Equus caballus CCT4, T-complex protein 1 subunit delta

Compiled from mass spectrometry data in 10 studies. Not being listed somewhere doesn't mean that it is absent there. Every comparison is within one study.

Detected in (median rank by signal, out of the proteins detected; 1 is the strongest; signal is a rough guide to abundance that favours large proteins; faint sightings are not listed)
  myofibroblasts; #280 of 3200 (1 study)
  right ventricle; #350 of 4600 (1 study)
  yolk sac fluid; #130 of 660 (1 study)
  seminal plasma; #120 of 550 (1 study)
  endometrium; #290 of 2000 (1 study)
  uterine fluid; #160 of 360 (1 study)
  dental pulp; #270 of 880 (1 study)
  common digital extensor tendon; #580 of 3800 (1 study)
  superficial digital flexor tendon; #660 of 4600 (1 study)
  deep digital flexor tendon; #640 of 3900 (1 study)
  articular cartilage; #740 of 3000 (1 study)
  right atrium; #930 of 3900 (2 studies, 340 to 1500)
  left atrium; #930 of 3100 (3 studies, 340 to 1500)
  left ventricle; #1000 of 3600 (2 studies, 480 to 1500)